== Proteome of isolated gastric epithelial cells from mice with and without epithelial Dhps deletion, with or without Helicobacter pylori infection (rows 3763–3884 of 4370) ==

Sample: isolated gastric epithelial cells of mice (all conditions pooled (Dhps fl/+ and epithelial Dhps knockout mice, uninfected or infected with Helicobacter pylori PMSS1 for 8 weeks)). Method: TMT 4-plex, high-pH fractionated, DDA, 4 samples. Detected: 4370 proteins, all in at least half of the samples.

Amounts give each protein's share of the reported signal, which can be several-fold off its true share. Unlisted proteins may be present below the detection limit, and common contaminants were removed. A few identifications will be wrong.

Cc2d1a: 3.7 ppm; Trim2: 3.7 ppm; Dock8: 3.7 ppm; Ints11: 3.7 ppm; Cyp4v2: 3.7 ppm; Neu1: 3.7 ppm; Shc1: 3.7 ppm; Scyl3: 3.7 ppm; Clic3: 3.7 ppm; Wdr41: 3.7 ppm; Cnot9: 3.6 ppm; Agmo: 3.6 ppm; Pip4p1: 3.6 ppm; Arl6: 3.6 ppm.
Fgg: 3.6 ppm; Ptpn3: 3.6 ppm; Ints14: 3.6 ppm; Ybx3: 3.6 ppm; Nmt1: 3.6 ppm; Daam1: 3.6 ppm; Ube3b: 3.6 ppm; Adcy6: 3.6 ppm; Ncapd2: 3.6 ppm; Lmod1: 3.5 ppm; Sirt3: 3.5 ppm; Gfer: 3.5 ppm; Tfip11: 3.5 ppm; Ints5: 3.5 ppm.
Cebpz: 3.5 ppm; Tc2n: 3.5 ppm; Fxr2: 3.5 ppm; Cwc22: 3.5 ppm; Dynlt1: 3.5 ppm; Impdh2: 3.5 ppm; Fcsk: 3.5 ppm; Thada: 3.5 ppm; Plekhg3: 3.5 ppm; Tprn: 3.5 ppm; Tcerg1: 3.4 ppm; Kalrn: 3.4 ppm; Rnasel: 3.4 ppm; Mrpl20: 3.4 ppm.
Cavin3: 3.4 ppm; Snx15: 3.4 ppm; Nudt7: 3.4 ppm; Cdk9: 3.4 ppm; Frg1: 3.4 ppm; Dnaja4: 3.4 ppm; Mtmr1: 3.4 ppm; Fads6: 3.4 ppm; Amy1: 3.4 ppm; Tmem223: 3.3 ppm; Plcd1: 3.3 ppm; Kpna4: 3.3 ppm; Ankrd28: 3.3 ppm; Slc25a44: 3.3 ppm.
Dnph1: 3.3 ppm; Abca3: 3.3 ppm; Nit2: 3.3 ppm; Nudcd3: 3.3 ppm; Tor3a: 3.3 ppm; Tbk1: 3.3 ppm; Sh3gl2: 3.3 ppm; Mbnl1: 3.3 ppm; Pnpo: 3.3 ppm; Gmppa: 3.3 ppm; Cmtr1: 3.3 ppm; Sf1: 3.3 ppm; Thoc7: 3.3 ppm; Atp6v1g1: 3.2 ppm.
Pgp: 3.2 ppm; Arhgef5: 3.2 ppm; Anapc4: 3.2 ppm; Map1s: 3.2 ppm; Ormdl2: 3.2 ppm; Cdc42ep1: 3.2 ppm; Rrp1: 3.2 ppm; Gpat4: 3.2 ppm; Mlkl: 3.2 ppm; Asrgl1: 3.2 ppm; Wdr48: 3.2 ppm; Clcn7: 3.2 ppm; B4galnt2: 3.2 ppm; Tmem160: 3.1 ppm.
Mogat2: 3.1 ppm; Gatd1: 3.1 ppm; Tollip: 3.1 ppm; Ufd1: 3.1 ppm; Cstf1: 3.1 ppm; Cops8: 3.1 ppm; Tns3: 3.1 ppm; Ppig: 3.1 ppm; Nectin2: 3.1 ppm; Abhd13: 3.1 ppm; Nudt12: 3.1 ppm; Eri3: 3.1 ppm; Bcr: 3.1 ppm; Sf3b4: 3.1 ppm.
Imp4: 3.1 ppm; Shtn1: 3.1 ppm; Slc39a4: 3 ppm; Exd2: 3 ppm; Pak4: 3 ppm; Nisch: 3 ppm; Parm1: 3 ppm; Kifbp: 3 ppm; Rbbp5: 3 ppm; Sardh: 3 ppm; Alox15: 3 ppm; Adi1: 2.9 ppm; Rrp1b: 2.9 ppm; Inpp5a: 2.9 ppm.
B3GNT2: 2.9 ppm; Med23: 2.9 ppm; Alg6: 2.9 ppm; Pla2g10: 2.9 ppm; Znf706: 2.9 ppm; Adar: 2.9 ppm; Tmed6: 2.9 ppm; Hs1bp3: 2.9 ppm; Sil1: 2.9 ppm; Ptk2: 2.9 ppm.